Cupriavidus metallidurans Rmet_2668, AAA domain-containing protein [Q1LJY5]

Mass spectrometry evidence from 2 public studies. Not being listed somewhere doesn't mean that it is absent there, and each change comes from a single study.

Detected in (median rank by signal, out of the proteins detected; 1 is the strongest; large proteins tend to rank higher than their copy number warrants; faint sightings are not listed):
- cultured cells — no. 950 of 1900 (2 studies, 830 to 1100)

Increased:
- copper (5 days) vs untreated [Cupriavidus metallidurans CH34 cells in mineral water]: 5.8× (n=3)
- copper ions (3 days) vs untreated [Cupriavidus metallidurans CH34 cells in mineral water]: 3.1× (n=3)
- copper ions (4 days) vs untreated [Cupriavidus metallidurans CH34 cells in mineral water]: 4.5× (n=3)